== MSMEG_0537 (DUF5313 domain-containing protein), Mycolicibacterium smegmatis ==

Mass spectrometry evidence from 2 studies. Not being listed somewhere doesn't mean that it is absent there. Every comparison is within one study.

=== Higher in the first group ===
altRP complement vs ΔaltRP mutant, both zinc-limited [Mycolicibacterium smegmatis mc2155 altRP deletion mutant complemented with altRP in trans cultures vs Mycolicibacterium smegmatis mc2155 altRP operon deletion mutant cultures]: quantified only in Complement zinc-limited (n=3)
heat shock 45 °C for 3 h vs 37 °C, wild type [Mycolicibacterium smegmatis MC2 155 cultures grown in 7H9 medium]: 3.4× (n=3)

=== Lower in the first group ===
ΔaltRP mutant vs wild type, both zinc-limited [Mycolicibacterium smegmatis mc2155 altRP operon deletion mutant cultures vs Mycolicibacterium smegmatis mc2155 wild-type cultures]: quantified only in WT zinc-limited (n=3)